**Farnesyl pyrophosphate**

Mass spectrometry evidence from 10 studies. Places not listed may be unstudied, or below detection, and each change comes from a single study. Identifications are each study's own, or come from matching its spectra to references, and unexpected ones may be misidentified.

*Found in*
cultured cells (Saccharomyces cerevisiae) — 2 studies
amniotic fluid (Homo sapiens) — 1 study
feces (Homo sapiens) — 1 study
MIA PaCa-2 cells (Homo sapiens) — 1 study
IMR-90 cells (Homo sapiens) — 1 study
hematopoietic stem and progenitor cells (Mus musculus) — 1 study
infected red blood cells (Plasmodium falciparum with Homo sapiens) — 1 study

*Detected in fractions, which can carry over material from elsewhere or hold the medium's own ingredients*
cardiac fibroblasts, culture medium (Homo sapiens) — 1 study
culture medium (Mus musculus) — 1 study

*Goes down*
P. falciparum 3D7-infected human erythrocyte cultures; indolmycin vs untreated, 78 h after drug administration (second cycle, 34 hpi): quantified only in Control 78 h (n=3)
P. falciparum 3D7-infected human erythrocyte cultures; indolmycin vs untreated, 88 h after drug administration (second cycle, 44 hpi): 11x (n=3)